## GLYMA_02G165300 (Pyruvate kinase) in Glycine max

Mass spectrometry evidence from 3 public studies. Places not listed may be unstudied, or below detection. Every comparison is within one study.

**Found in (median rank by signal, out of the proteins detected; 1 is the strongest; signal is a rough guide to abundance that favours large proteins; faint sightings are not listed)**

leaf | rank 2000 of 7200 (1 study)
root | rank 1800 of 5500 (1 study)
alternative protein food | rank 2600 of 4300 (1 study)